FI03495p (Tom70) in Drosophila melanogaster [Q9VKC8]

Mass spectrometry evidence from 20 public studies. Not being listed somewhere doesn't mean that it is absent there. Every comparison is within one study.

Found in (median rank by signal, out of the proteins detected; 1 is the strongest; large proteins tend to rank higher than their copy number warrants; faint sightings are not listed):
* testis	rank 410 of 5700 (1 study)
* head	rank 1200 of 5300 (3 studies, 1100 to 1300)
* S2R+ cells	rank 1100 of 4200 (1 study)
* flight muscle	rank 850 of 2200 (1 study)
* prepupa	rank 1800 of 6900 (1 study)
* whole body	rank 1500 of 4900 (2 studies, 990 to 2000)
* larva	rank 1800 of 5100 (2 studies, 1600 to 2000)
* male accessory gland	rank 1100 of 1600 (1 study)
* midgut	rank 1600 of 2400 (1 study)

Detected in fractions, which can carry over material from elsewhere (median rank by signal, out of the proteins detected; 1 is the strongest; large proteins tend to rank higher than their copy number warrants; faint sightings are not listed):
* L2-4 cells, membranes	rank 600 of 3900 (1 study)
* Kc167 cells, nucleus	rank 580 of 3600 (1 study)
* L2-4 cells, final pellet	rank 640 of 3300 (1 study)
* S2 cells, lipid droplets	rank 900 of 4100 (1 study)

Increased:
* P. entomophila infection (16 h) vs uninfected [dissected guts of adult female Drosophila melanogaster]: 2× (n=5)

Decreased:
* salm knockdown vs wild type [indirect flight muscles of adult Drosophila melanogaster]: 2.2× (n=2)

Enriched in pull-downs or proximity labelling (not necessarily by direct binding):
* Golgi Mgat2-TurboID vs lacZ without TurboID [NeutrAvidin pull-downs of biotinylated proteins from fat body of Drosophila melanogaster larvae 0 h after wing imaginal disc ablation]: 2.5× (n=3)
* Sickie co-immunoprecipitation vs mCherry control [co-immunoprecipitates from Drosophila melanogaster tissue]: quantified only in Sickie pull-down (n=3)
* Zuc IP vs OreR control IP [immunoprecipitates from DTME-crosslinked ovaries of Drosophila melanogaster]: 4.6× (n=3)
* Nanos-GFP pull-down vs GFP alone [anti-GFP pull-downs from ovaries of transgenic Drosophila melanogaster flies]: 6.1× (n=3)

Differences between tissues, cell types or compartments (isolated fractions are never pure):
* jump muscle vs flight muscle [Drosophila melanogaster]: 1.9× lower (n=2)